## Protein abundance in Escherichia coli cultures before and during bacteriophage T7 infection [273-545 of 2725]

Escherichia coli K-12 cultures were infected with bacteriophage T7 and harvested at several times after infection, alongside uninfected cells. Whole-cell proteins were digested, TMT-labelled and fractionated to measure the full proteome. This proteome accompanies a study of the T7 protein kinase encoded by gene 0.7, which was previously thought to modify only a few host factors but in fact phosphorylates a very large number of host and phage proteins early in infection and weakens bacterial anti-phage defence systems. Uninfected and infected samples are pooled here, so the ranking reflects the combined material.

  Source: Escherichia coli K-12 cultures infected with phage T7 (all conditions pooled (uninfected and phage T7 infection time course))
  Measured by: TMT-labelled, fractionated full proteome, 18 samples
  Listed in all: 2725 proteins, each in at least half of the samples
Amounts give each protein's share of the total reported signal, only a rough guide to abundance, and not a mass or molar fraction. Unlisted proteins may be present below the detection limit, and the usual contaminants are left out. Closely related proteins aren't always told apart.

gene	protein	abundance (%)
trxA	Thioredoxin 1	0.069
fabF	3-oxoacyl-[acyl-carrier-protein] synthase 2	0.069
cspC	Cold shock-like protein CspC	0.069
kdsA	2-dehydro-3-deoxyphosphooctonate aldolase	0.068
sodB	Superoxide dismutase [Fe]	0.067
ihfA	Integration host factor subunit alpha	0.067
lipA	Lipoyl synthase	0.067
manX	PTS system mannose-specific EIIAB component	0.067
iscU	Iron-sulfur cluster assembly scaffold protein IscU	0.067
efp	Elongation factor P	0.066
deoB	Phosphopentomutase	0.066
15	Internal virion protein gp15	0.066
thiI	tRNA sulfurtransferase	0.066
mtlD	Mannitol-1-phosphate 5-dehydrogenase	0.065
clpA	ATP-dependent Clp protease ATP-binding subunit ClpA	0.064
greA	Transcription elongation factor GreA	0.063
dnaJ	Chaperone protein DnaJ	0.063
miaB	tRNA-2-methylthio-N(6)-dimethylallyladenosine synthase	0.063
infA	Translation initiation factor IF-1	0.063
wzzB	Chain length determinant protein	0.062
rlmL	Ribosomal RNA large subunit methyltransferase K/L	0.062
raiA	Ribosome-associated inhibitor A	0.062
aspC	Aspartate aminotransferase	0.061
fis	DNA-binding protein Fis	0.061
nusG	Transcription termination/antitermination protein NusG	0.061
nuoC	NADH-quinone oxidoreductase subunit C/D	0.06
fldA	Flavodoxin 1	0.059
ybiT	Probable ATP-binding protein YbiT	0.059
ssb	Single-stranded DNA-binding protein	0.059
glmU	Bifunctional protein GlmU	0.059
mtlA	PTS system mannitol-specific EIICBA component	0.058
carB	Carbamoyl phosphate synthase large chain	0.058
srmB	ATP-dependent RNA helicase SrmB	0.058
rnr	Ribonuclease R	0.058
secB	Protein-export protein SecB	0.057
wbbI	Beta-1,6-galactofuranosyltransferase WbbI	0.057
ridA	2-iminobutanoate/2-iminopropanoate deaminase	0.057
yajQ	Nucleotide-binding protein YajQ	0.056
fdoH	Formate dehydrogenase-O iron-sulfur subunit	0.056
ybaB	Nucleoid-associated protein YbaB	0.056
potD	Spermidine/putrescine-binding periplasmic protein	0.056
nusB	Transcription antitermination protein NusB	0.055
efeO	Iron uptake system component EfeO	0.055
eda	KHG/KDPG aldolase	0.055
gadB	Glutamate decarboxylase beta	0.055
ligA	DNA ligase	0.054
kbl	2-amino-3-ketobutyrate coenzyme A ligase	0.054
9	Capsid assembly scaffolding protein	0.054
iscR	HTH-type transcriptional regulator IscR	0.054
arcA	Aerobic respiration control protein ArcA	0.054
parC	DNA topoisomerase 4 subunit A	0.053
plsB	Glycerol-3-phosphate acyltransferase	0.053
hscA	Chaperone protein HscA	0.053
uup	ATP-binding protein Uup	0.053
nuoF	NADH-quinone oxidoreductase subunit F	0.053
hfq	RNA-binding protein Hfq	0.052
rlmN	Dual-specificity RNA methyltransferase RlmN	0.052
yeeN	Probable transcriptional regulatory protein YeeN	0.052
pdxB	Erythronate-4-phosphate dehydrogenase	0.052
fabH	Beta-ketoacyl-[acyl-carrier-protein] synthase III	0.052
glnH	Glutamine-binding periplasmic protein	0.052
ftsY	Signal recognition particle receptor FtsY	0.052
aceA	Isocitrate lyase	0.051
dsbA	Thiol:disulfide interchange protein DsbA	0.051
murA	UDP-N-acetylglucosamine 1-carboxyvinyltransferase	0.051
fklB	FKBP-type 22 kDa peptidyl-prolyl cis-trans isomerase	0.051
rfbB	dTDP-glucose 4,6-dehydratase 1	0.051
maeB	NADP-dependent malic enzyme	0.051
glmS	Glutamine--fructose-6-phosphate aminotransferase [isomerizing]	0.051
ispG	4-hydroxy-3-methylbut-2-en-1-yl diphosphate synthase (flavodoxin)	0.05
cysK	Cysteine synthase A	0.05
pepQ	Xaa-Pro dipeptidase	0.049
ibpA	Small heat shock protein IbpA	0.049
lysU	Lysine--tRNA ligase, heat inducible	0.049
potA	Spermidine/putrescine import ATP-binding protein PotA	0.049
ihfB	Integration host factor subunit beta	0.049
ttcA	tRNA-cytidine(32) 2-sulfurtransferase	0.049
tolB	Tol-Pal system protein TolB	0.049
btuB	Vitamin B12 transporter BtuB	0.049
stpA	DNA-binding protein StpA	0.049
putA	Bifunctional protein PutA	0.048
deoA	Thymidine phosphorylase	0.048
sspA	Stringent starvation protein A	0.048
slyD	FKBP-type peptidyl-prolyl cis-trans isomerase SlyD	0.047
hrpA	ATP-dependent RNA helicase HrpA	0.047
4.5	Inhibitor of toxin/antitoxin system	0.047
gmhA	Phosphoheptose isomerase	0.047
bglX	Periplasmic beta-glucosidase	0.047
acrA	Multidrug efflux pump subunit AcrA	0.047
gcvP	Glycine dehydrogenase (decarboxylating)	0.047
mrp	Iron-sulfur cluster carrier protein	0.046
selD	Selenide, water dikinase	0.046
hldE	Bifunctional protein HldE	0.046
mnmG	tRNA uridine 5-carboxymethylaminomethyl modification enzyme MnmG	0.046
serC	Phosphoserine aminotransferase	0.045
mipA	MltA-interacting protein	0.045
hsdM	Type I restriction enzyme EcoKI methylase subunit	0.045
rluB	Ribosomal large subunit pseudouridine synthase B	0.045
trhP	tRNA hydroxylation protein P	0.045
katG	Catalase-peroxidase	0.045
ygfZ	tRNA-modifying protein YgfZ	0.045
ygiW	Protein YgiW	0.045
trpS	Tryptophan--tRNA ligase	0.045
atpH	ATP synthase subunit delta	0.044
gor	Glutathione reductase	0.044
apt	Adenine phosphoribosyltransferase	0.044
rbfA	30S ribosome-binding factor	0.044
wbbK	Putative glycosyltransferase WbbK	0.043
hslV	ATP-dependent protease subunit HslV	0.043
dapA	4-hydroxy-tetrahydrodipicolinate synthase	0.043
hslO	33 kDa chaperonin	0.043
12	Tail tubular protein gp12	0.042
nuoE	NADH-quinone oxidoreductase subunit E	0.042
gcd	Quinoprotein glucose dehydrogenase	0.042
yibN	Uncharacterized protein YibN	0.042
can	Carbonic anhydrase 2	0.042
yggE	Uncharacterized protein YggE	0.042
ydbK	Probable pyruvate-flavodoxin oxidoreductase	0.041
ndk	Nucleoside diphosphate kinase	0.041
treB	PTS system trehalose-specific EIIBC component	0.041
xthA	Exodeoxyribonuclease III	0.041
panC	Pantothenate synthetase	0.041
yicC	Endoribonuclease YicC	0.041
parE	DNA topoisomerase 4 subunit B	0.041
ydgH	Protein YdgH	0.041
ubiE	Ubiquinone/menaquinone biosynthesis C-methyltransferase UbiE	0.04
rluC	Ribosomal large subunit pseudouridine synthase C	0.04
fabD	Malonyl CoA-acyl carrier protein transacylase	0.04
yggX	Probable Fe(2+)-trafficking protein	0.04
ydgA	Protein YdgA	0.04
rhlB	ATP-dependent RNA helicase RhlB	0.039
rimO	Ribosomal protein uS12 methylthiotransferase RimO	0.039
trmA	tRNA/tmRNA (uracil-C(5))-methyltransferase	0.039
tabA	Toxin-antitoxin biofilm protein TabA	0.039
pfkA	ATP-dependent 6-phosphofructokinase isozyme 1	0.038
pepB	Peptidase B	0.038
nrdB	Ribonucleoside-diphosphate reductase 1 subunit beta	0.038
yghJ	Putative lipoprotein AcfD homolog	0.038
damX	Cell division protein DamX	0.038
crl	Sigma factor-binding protein Crl	0.038
fbp	Fructose-1,6-bisphosphatase class 1	0.037
rimP	Ribosome maturation factor RimP	0.037
ilvC	Ketol-acid reductoisomerase (NADP(+))	0.037
tgt	Queuine tRNA-ribosyltransferase	0.037
dksA	RNA polymerase-binding transcription factor DksA	0.037
rfbD	dTDP-4-dehydrorhamnose reductase	0.036
pepA	Cytosol aminopeptidase	0.036
oppF	Oligopeptide transport ATP-binding protein OppF	0.036
aroG	Phospho-2-dehydro-3-deoxyheptonate aldolase, Phe-sensitive	0.036
ibpB	Small heat shock protein IbpB	0.036
6	Exonuclease	0.036
cirA	Colicin I receptor	0.036
era	GTPase Era	0.036
thrA	Bifunctional aspartokinase/homoserine dehydrogenase 1	0.036
rluD	Ribosomal large subunit pseudouridine synthase D	0.036
pmbA	Metalloprotease PmbA	0.035
darP	Dual-action ribosomal maturation protein DarP	0.035
zapB	Cell division protein ZapB	0.035
galF	UTP--glucose-1-phosphate uridylyltransferase	0.035
nfsB	Oxygen-insensitive NAD(P)H nitroreductase	0.035
fmt	Methionyl-tRNA formyltransferase	0.035
mlaC	Intermembrane phospholipid transport system binding protein MlaC	0.035
nadE	NH(3)-dependent NAD(+) synthetase	0.035
degP	Periplasmic serine endoprotease DegP	0.035
fadL	Long-chain fatty acid transport protein	0.035
atpE	ATP synthase subunit c	0.034
proB	Glutamate 5-kinase	0.034
ddlA	D-alanine--D-alanine ligase A	0.034
hemL	Glutamate-1-semialdehyde 2,1-aminomutase	0.034
dnaB	Replicative DNA helicase DnaB	0.034
rpiA	Ribose-5-phosphate isomerase A	0.034
sthA	Soluble pyridine nucleotide transhydrogenase	0.034
bglA	6-phospho-beta-glucosidase BglA	0.033
hpt	Hypoxanthine phosphoribosyltransferase	0.033
dgcQ	Probable diguanylate cyclase DgcQ	0.033
pyrH	Uridylate kinase	0.033
cdd	Cytidine deaminase	0.033
proA	Gamma-glutamyl phosphate reductase	0.032
sdhB	Succinate dehydrogenase iron-sulfur subunit	0.032
yhbY	RNA-binding protein YhbY	0.032
ybeZ	PhoH-like protein	0.032
mukF	Chromosome partition protein MukF	0.032
guaC	GMP reductase	0.032
yeiP	Elongation factor P-like protein	0.032
mglA	Galactose/methyl galactoside import ATP-binding protein MglA	0.032
pgl	6-phosphogluconolactonase	0.032
1.7	Nucleotide kinase gp1.7	0.031
cnoX	Chaperedoxin	0.031
obgE	GTPase ObgE/CgtA	0.031
speB	Agmatinase	0.031
pepP	Xaa-Pro aminopeptidase	0.031
malK	Maltose/maltodextrin import ATP-binding protein MalK	0.031
hemB	Delta-aminolevulinic acid dehydratase	0.031
ubiD	3-octaprenyl-4-hydroxybenzoate carboxy-lyase	0.031
fur	Ferric uptake regulation protein	0.031
kbp	Potassium binding protein Kbp	0.031
gshA	Glutamate--cysteine ligase	0.031
rsxC	Ion-translocating oxidoreductase complex subunit C	0.031
mppA	Periplasmic murein peptide-binding protein MppA	0.031
pspA	Phage shock protein A	0.031
mutS	DNA mismatch repair protein MutS	0.031
pal	Peptidoglycan-associated lipoprotein	0.031
mfd	Transcription-repair-coupling factor	0.03
fdhE	Protein FdhE	0.03
asnA	Aspartate--ammonia ligase	0.03
pyrF	Orotidine 5'-phosphate decarboxylase	0.03
gltB	Glutamate synthase [NADPH] large chain	0.03
yfbU	UPF0304 protein YfbU	0.03
dhaM	PEP-dependent dihydroxyacetone kinase, phosphoryl donor subunit DhaM	0.03
uxuA	Mannonate dehydratase	0.03
pssA	CDP-diacylglycerol--serine O-phosphatidyltransferase PssA	0.029
rhlE	ATP-dependent RNA helicase RhlE	0.029
nagB	Glucosamine-6-phosphate deaminase	0.029
rsgA	Small ribosomal subunit biogenesis GTPase RsgA	0.029
rcsB	Transcriptional regulatory protein RcsB	0.029
sdaA	L-serine dehydratase 1	0.029
mioC	Protein MioC	0.029
roxA	Ribosomal protein uL16 3-hydroxylase	0.029
aceB	Malate synthase A	0.029
ydfG	NADP-dependent 3-hydroxy acid dehydrogenase YdfG	0.028
rbsA	Ribose import ATP-binding protein RbsA	0.028
tdh	L-threonine 3-dehydrogenase	0.028
fiu	Catecholate siderophore receptor Fiu	0.028
emrA	Multidrug export protein EmrA	0.028
nuoB	NADH-quinone oxidoreductase subunit B	0.028
hflC	Modulator of FtsH protease HflC	0.028
ppiC	Peptidyl-prolyl cis-trans isomerase C	0.028
3	Endonuclease I	0.028
mprA	Transcriptional repressor MprA	0.028
dxs	1-deoxy-D-xylulose-5-phosphate synthase	0.028
murE	UDP-N-acetylmuramoyl-L-alanyl-D-glutamate--2,6-diaminopimelate ligase	0.028
pqqU	Pyrroloquinoline quinone transporter	0.028
rodZ	Cytoskeleton protein RodZ	0.028
tmaR	Pole-localizer protein TmaR	0.028
malM	Maltose operon periplasmic protein	0.027
rdgC	Recombination-associated protein RdgC	0.027
mpl	UDP-N-acetylmuramate--L-alanyl-gamma-D-glutamyl-meso-2,6-diaminoheptandioate ligase	0.027
secD	Protein translocase subunit SecD	0.027
nuoI	NADH-quinone oxidoreductase subunit I	0.027
cpdB	2',3'-cyclic-nucleotide 2'-phosphodiesterase/3'-nucleotidase	0.027
yncE	Uncharacterized protein YncE	0.027
dhaL	PEP-dependent dihydroxyacetone kinase, ADP-binding subunit DhaL	0.027
hemX	Protein HemX	0.027
rsmA	Ribosomal RNA small subunit methyltransferase A	0.027
orn	Oligoribonuclease	0.027
glyQ	Glycine--tRNA ligase alpha subunit	0.027
gmk	Guanylate kinase	0.027
dnaN	Beta sliding clamp	0.027
msrP	Protein-methionine-sulfoxide reductase catalytic subunit MsrP	0.027
yfgM	Ancillary SecYEG translocon subunit	0.027
cydA	Cytochrome bd-I ubiquinol oxidase subunit 1	0.027
rimM	Ribosome maturation factor RimM	0.027
nfuA	Fe/S biogenesis protein NfuA	0.027
ftsA	Cell division protein FtsA	0.027
uxaC	Uronate isomerase	0.026
dnaA	Chromosomal replication initiator protein DnaA	0.026
prfA	Peptide chain release factor RF1	0.026
lrp	Leucine-responsive regulatory protein	0.026
udk	Uridine kinase	0.026
panB	3-methyl-2-oxobutanoate hydroxymethyltransferase	0.026
lpxA	Acyl-[acyl-carrier-protein]--UDP-N-acetylglucosamine O-acyltransferase	0.026
frmA	S-(hydroxymethyl)glutathione dehydrogenase	0.026
ompR	DNA-binding dual transcriptional regulator OmpR	0.026
yaeH	UPF0325 protein YaeH	0.026
4.3	Protein 4.3	0.026
grcA	Autonomous glycyl radical cofactor	0.026
dppA	Dipeptide-binding protein	0.026
metL	Bifunctional aspartokinase/homoserine dehydrogenase 2	0.026
dld	Quinone-dependent D-lactate dehydrogenase	0.026
modA	Molybdate-binding protein ModA	0.026
pcnB	Poly(A) polymerase I	0.026
yfeX	Dye-decolorizing peroxidase YfeX	0.026
lldD	L-lactate dehydrogenase	0.026